# CHI9 (Basic 30 kDa endochitinase) in Solanum lycopersicum

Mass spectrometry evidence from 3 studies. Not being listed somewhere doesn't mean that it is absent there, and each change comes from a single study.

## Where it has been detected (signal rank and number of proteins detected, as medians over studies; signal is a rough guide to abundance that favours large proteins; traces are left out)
  xylem sap (Solanum lycopersicum with Fusarium oxysporum); #160 of 360 (1 study)
  xylem sap; #220 of 340 (1 study)

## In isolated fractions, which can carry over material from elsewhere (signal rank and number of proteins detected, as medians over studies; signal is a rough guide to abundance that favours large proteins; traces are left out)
  leaf, apoplast; #51 of 520 (1 study)

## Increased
  300 µM MnCl2 vs 4.6 µM MnCl2 (8 days) [xylem sap of hydroponically grown tomato plants]: 100x (n=6)